Title: LARP1 (HTH La-type RNA-binding domain-containing protein) in Cavia porcellus [H0V0Q8]

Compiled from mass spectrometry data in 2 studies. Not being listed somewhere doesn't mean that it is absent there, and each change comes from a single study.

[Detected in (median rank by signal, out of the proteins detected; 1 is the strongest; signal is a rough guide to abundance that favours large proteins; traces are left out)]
retina [rank 2300 of 6600 (1 study)]
choroid [rank 2400 of 6700 (1 study)]
sclera [rank 2500 of 6100 (1 study)]

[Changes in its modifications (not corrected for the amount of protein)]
S392 phosphorylation (XP_013011516.1): aortic constriction plus isoproterenol heart failure vs sham control [left ventricle free wall of guinea pig hearts]: 1.3x higher (n=4)